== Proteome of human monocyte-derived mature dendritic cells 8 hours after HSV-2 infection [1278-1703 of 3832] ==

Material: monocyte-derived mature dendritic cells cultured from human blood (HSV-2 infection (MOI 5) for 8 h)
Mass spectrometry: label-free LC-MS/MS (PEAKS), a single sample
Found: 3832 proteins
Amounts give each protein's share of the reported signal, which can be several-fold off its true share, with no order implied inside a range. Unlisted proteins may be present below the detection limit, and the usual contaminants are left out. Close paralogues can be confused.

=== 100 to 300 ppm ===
Gene	Matched species
ABCE1	Homo sapiens
ATP2A1	Homo sapiens
BUB3	Homo sapiens
CDKN2AIP	Homo sapiens
CIAO1	Homo sapiens
CSNK2B	Homo sapiens
DERA	Homo sapiens
DNAJC3	Homo sapiens
DYNLT1	Homo sapiens
ELMO1	Homo sapiens
G3BP1	Homo sapiens
GCLC	Homo sapiens
ICP22	Human herpesvirus 1
IER3IP1	Homo sapiens
IKBKG	Homo sapiens
NAPRT	Homo sapiens
PDAP1	Homo sapiens
PFDN4	Homo sapiens
PPCS	Homo sapiens
PRDX4	Homo sapiens
PRRC1	Homo sapiens
RAB32	Homo sapiens
RIPK2	Homo sapiens
RPA3	Homo sapiens
SNRNP40	Homo sapiens
SSRP1	Homo sapiens
STT3A	Homo sapiens
STX4	Homo sapiens
TBC1D5	Homo sapiens
TECR	Homo sapiens
THRAP3	Homo sapiens
TNFAIP8	Homo sapiens
TPM3	Homo sapiens
TRADD	Homo sapiens
UBE2V2	Homo sapiens
UBE2Z	Homo sapiens
VAC14	Homo sapiens

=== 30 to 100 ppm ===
Symbol	Matched species
ABCF1	Homo sapiens
ABHD16A	Homo sapiens
ACADM	Homo sapiens
ACADS	Homo sapiens
ACBD3	Homo sapiens
ACOT2	Homo sapiens
ACOX1	Homo sapiens
ACOX3	Homo sapiens
ACSF2	Homo sapiens
ACSS2	Homo sapiens
ACTR10	Homo sapiens
ADISSP	Homo sapiens
ADRM1	Homo sapiens
ADSL	Homo sapiens
AFDN	Homo sapiens
AGA	Homo sapiens
AHCYL1	Homo sapiens
AK3	Homo sapiens
AKAP12	Homo sapiens
ALDH4A1	Homo sapiens
AMPD2	Homo sapiens
ANKRD44	Homo sapiens
AP3B1	Homo sapiens
AP3M1	Homo sapiens
API5	Homo sapiens
APOL2	Homo sapiens
APPL1	Homo sapiens
ARAP1	Homo sapiens
ARF1	Homo sapiens
ARL1	Homo sapiens
ARPP19	Homo sapiens
ASPH	Homo sapiens
ATP1A2	Homo sapiens
ATRX	Homo sapiens
ATXN2L	Homo sapiens
BCS1L	Homo sapiens
BIN2	Homo sapiens
BRCC3	Homo sapiens
BRK1	Homo sapiens
BROX	Homo sapiens
BTF3L4	Homo sapiens
C17orf62	Homo sapiens
CAB39	Homo sapiens
CAMK2D	Homo sapiens
CARM1	Homo sapiens
CARS	Homo sapiens
CASP1	Homo sapiens
CBL	Homo sapiens
CBR3	Homo sapiens
CCDC47	Homo sapiens
CCDC88A	Homo sapiens
CCL22	Homo sapiens
CCR7	Homo sapiens
CD58	Homo sapiens
CHMP5	Homo sapiens
CHP1	Homo sapiens
CIAPIN1	Homo sapiens
CLCN7	Homo sapiens
CLPTM1	Homo sapiens
CMAS	Homo sapiens
CMTM6	Homo sapiens
CNBP	Homo sapiens
CNP	Homo sapiens
COASY	Homo sapiens
COMMD2	Homo sapiens
COPS2	Homo sapiens
COPS5	Homo sapiens
COPS6	Homo sapiens
CRK	Homo sapiens
CRKL	Homo sapiens
CRLF3	Homo sapiens
CSDE1	Homo sapiens
CSF2RA	Homo sapiens
CTNNA1	Homo sapiens
CTPS1	Homo sapiens
CTSH	Homo sapiens
CUL4A	Homo sapiens
CVC2	Human herpesvirus 1
CYB5R1	Homo sapiens
CYP27A1	Homo sapiens
CYP2S1	Homo sapiens
DCK	Homo sapiens
DCTN3	Homo sapiens
DCUN1D1	Homo sapiens
DDB1	Homo sapiens
DDRGK1	Homo sapiens
DDX23	Homo sapiens
DDX42	Homo sapiens
DIABLO	Homo sapiens
DLGAP4	Homo sapiens
DNAJB1	Homo sapiens
DNAJB6	Homo sapiens
DNAJC13	Homo sapiens
DNAJC7	Homo sapiens
DOCK10	Homo sapiens
DOCK2	Homo sapiens
DOCK8	Homo sapiens
DOK2	Homo sapiens
DPM1	Homo sapiens
DPP9	Homo sapiens
DYNC1LI1	Homo sapiens
DYNLL2	Homo sapiens
ECHDC1	Homo sapiens
EDC4	Homo sapiens
EIF1AX	Homo sapiens
EIF2A	Homo sapiens
EIF2S2	Homo sapiens
EIF3H	Homo sapiens
EIF5B	Homo sapiens
EML2	Homo sapiens
ENO3	Homo sapiens
ENOPH1	Homo sapiens
ENSA	Homo sapiens
EPPK1	Homo sapiens
ERLIN2	Homo sapiens
FAF2	Homo sapiens
FAHD1	Homo sapiens
FAM120A	Homo sapiens
FAM162A	Homo sapiens
FAM98B	Homo sapiens
FBXL18	Homo sapiens
FCGR2B	Homo sapiens
FNTA	Homo sapiens
G3BP2	Homo sapiens
GATD1	Homo sapiens
gC	Human herpesvirus 1
GCN1	Homo sapiens
gI	Human herpesvirus 1
GIT1	Homo sapiens
GK	Homo sapiens
GLA	Homo sapiens
GNAS	Homo sapiens
GNPDA1	Homo sapiens
GOT1	Homo sapiens
GPD1	Homo sapiens
GPNMB	Homo sapiens
GPR183	Homo sapiens
GRPEL1	Homo sapiens
GRSF1	Homo sapiens
GTPBP1	Homo sapiens
GUK1	Homo sapiens
H0YHG0	Homo sapiens
H1-10	Homo sapiens
HAGH	Homo sapiens
HBS1L	Homo sapiens
HCFC1	Homo sapiens
HCN2	Homo sapiens
HDGFL2	Homo sapiens
HELI	Human herpesvirus 1
HINT2	Homo sapiens
HKDC1	Homo sapiens
HNMT	Homo sapiens
HNRNPL	Homo sapiens
HS1BP3	Homo sapiens
HSDL2	Homo sapiens
HSPE1-MOB4	Homo sapiens
HVCN1	Homo sapiens
IDE	Homo sapiens
IGF2R	Homo sapiens
ILVBL	Homo sapiens
IPO5	Homo sapiens
IRF5	Homo sapiens
ISG20	Homo sapiens
ITGA5	Homo sapiens
ITGB2	Homo sapiens
ITPA	Homo sapiens
ITPR2	Homo sapiens
KYAT3	Homo sapiens
LAMTOR2	Homo sapiens
LSM2	Homo sapiens
LSM3	Homo sapiens
LSM6	Homo sapiens
LSM8	Homo sapiens
LSS	Homo sapiens
LUC7L2	Homo sapiens
MAP2K4	Homo sapiens
MAPK14	Homo sapiens
MAPKAPK3	Homo sapiens
MBNL1	Homo sapiens
MCCC2	Homo sapiens
MCFD2	Homo sapiens
MCTS1	Homo sapiens
MEMO1	Homo sapiens
MGAT1	Homo sapiens
MGST3	Homo sapiens
MOSPD2	Homo sapiens
MPDU1	Homo sapiens
MRE11	Homo sapiens
MSRA	Homo sapiens
MTCH2	Homo sapiens
MTHFD1	Homo sapiens
MYADM	Homo sapiens
MYO1E	Homo sapiens
MYO9B	Homo sapiens
NAGA	Homo sapiens
NAP1L4	Homo sapiens
NAXE	Homo sapiens
NCF1C	Homo sapiens
NCSTN	Homo sapiens
NDE1	Homo sapiens
NDUFA5	Homo sapiens
NDUFA8	Homo sapiens
NDUFA9	Homo sapiens
NDUFB10	Homo sapiens
NDUFS3	Homo sapiens
NDUFS5	Homo sapiens
NDUFV1	Homo sapiens
NDUFV2	Homo sapiens
NECTIN2	Homo sapiens
NEFH	Homo sapiens
NEK9	Homo sapiens
NHERF1	Homo sapiens
NOMO3	Homo sapiens
NPTN	Homo sapiens
NQO1	Homo sapiens
NUBP1	Homo sapiens
NUFIP2	Homo sapiens
NUP133	Homo sapiens
NUP50	Homo sapiens
OGFR	Homo sapiens
OPTN	Homo sapiens
OSBP	Homo sapiens
OSBPL8	Homo sapiens
OSGEP	Homo sapiens
PACS1	Homo sapiens
PADI2	Homo sapiens
PARP4	Homo sapiens
PARVG	Homo sapiens
PBDC1	Homo sapiens
PBX2	Homo sapiens
PCNA	Homo sapiens
PCYOX1	Homo sapiens
PDCD1LG2	Homo sapiens
PDCD6	Homo sapiens
PDXDC1	Homo sapiens
PECAM1	Homo sapiens
PEF1	Homo sapiens
PEX19	Homo sapiens
PFDN1	Homo sapiens
PFDN5	Homo sapiens
PFDN6	Homo sapiens
PGM1	Homo sapiens
PGP	Homo sapiens
PICALM	Homo sapiens
PIK3CG	Homo sapiens
PIK3R1	Homo sapiens
PIP4K2C	Homo sapiens
PITPNM1	Homo sapiens
PKN1	Homo sapiens
PLBD1	Homo sapiens
PLD3	Homo sapiens
PLOD3	Homo sapiens
PMPCA	Homo sapiens
PMPCB	Homo sapiens
POLR2H	Homo sapiens
PPIF	Homo sapiens
PPP1R12A	Homo sapiens
PPP1R14B	Homo sapiens
PPP1R2	Homo sapiens
PPP5C	Homo sapiens
PPP6C	Homo sapiens
PPP6R1	Homo sapiens
PRCP	Homo sapiens
PREB	Homo sapiens
PREX1	Homo sapiens
PRKAR2A	Homo sapiens
PRKCB	Homo sapiens
PRPF40A	Homo sapiens
PRPS2	Homo sapiens
PSMD10	Homo sapiens
PSMD7	Homo sapiens
PSME3	Homo sapiens
PSPC1	Homo sapiens
PTGES2	Homo sapiens
PTK2B	Homo sapiens
PTPN12	Homo sapiens
PTPRJ	Homo sapiens
PVR	Homo sapiens
QDPR	Homo sapiens
RAB11FIP1	Homo sapiens
RAB1B	Homo sapiens
RAB31	Homo sapiens
RAB3D	Homo sapiens
RAB4B	Homo sapiens
RABEPK	Homo sapiens
RALA	Homo sapiens
RANBP2	Homo sapiens
RBM39	Homo sapiens
RDX	Homo sapiens
RHEB	Homo sapiens
RHOF	Homo sapiens
RIC8A	Homo sapiens
RNF213	Homo sapiens
RP1	Homo sapiens
RPL23	Homo sapiens
RPL9	Homo sapiens
RPS27L	Homo sapiens
RPS6KA1	Homo sapiens
RTCA	Homo sapiens
RTRAF	Homo sapiens
RUVBL2	Homo sapiens
SAE1	Homo sapiens
SAMD9L	Homo sapiens
SCARB2	Homo sapiens
SCYL1	Homo sapiens
SDF2L1	Homo sapiens
SEC23A	Homo sapiens
SEC23B	Homo sapiens
SEL1L	Homo sapiens
SEPHS1	Homo sapiens
SERPINB10	Homo sapiens
SERPINB8	Homo sapiens
SETD3	Homo sapiens
SF3A2	Homo sapiens
SH3GL1	Homo sapiens
SH3KBP1	Homo sapiens
SKAP2	Homo sapiens
SKIC8	Homo sapiens
SLC12A9	Homo sapiens
SLC25A20	Homo sapiens
SLIRP	Homo sapiens
SMAP1	Homo sapiens
SMS	Homo sapiens
SNRNP200	Homo sapiens
SNRPA	Homo sapiens
SNX27	Homo sapiens
SNX8	Homo sapiens
SNX9	Homo sapiens
SORT1	Homo sapiens
SPAG9	Homo sapiens
SPART	Homo sapiens
SPNS1	Homo sapiens
SPPL2A	Homo sapiens
SRPRA	Homo sapiens
SRPRB	Homo sapiens
SRRM2	Homo sapiens
STAT3	Homo sapiens
STIM1	Homo sapiens
STK24	Homo sapiens
STOML2	Homo sapiens
SULT1A1	Homo sapiens
SUPT16H	Homo sapiens
SYK	Homo sapiens
TAF15	Homo sapiens
TANK	Homo sapiens
TAOK3	Homo sapiens
TAP2	Homo sapiens
TAX1BP3	Homo sapiens
TBL2	Homo sapiens
TBRG4	Homo sapiens
TM9SF4	Homo sapiens
TMED2	Homo sapiens
TMX3	Homo sapiens
TNFAIP2	Homo sapiens
TOP1	Homo sapiens
TOR1AIP2	Homo sapiens
TPMT	Homo sapiens
TPR	Homo sapiens
TRA2A	Homo sapiens
TRABD	Homo sapiens
TRAPPC3	Homo sapiens
TSFM	Homo sapiens
TUBG1	Homo sapiens
TYROBP	Homo sapiens
U2AF1	Homo sapiens
UBA2	Homo sapiens
UBA3	Homo sapiens
UBE2K	Homo sapiens
UBE3C	Homo sapiens
UBQLN1	Homo sapiens
UBXN1	Homo sapiens
UBXN4	Homo sapiens
UL46	Human herpesvirus 1
UROD	Homo sapiens
US3	Human herpesvirus 1
USP8	Homo sapiens
USP9X	Homo sapiens
VBP1	Homo sapiens
VPS11	Homo sapiens
VPS13C	Homo sapiens
VPS16	Homo sapiens
VPS18	Homo sapiens
VPS50	Homo sapiens
WBP2	Homo sapiens
WDFY1	Homo sapiens
WDFY4	Homo sapiens
WFS1	Homo sapiens
XPO7	Homo sapiens
ZNF598	Homo sapiens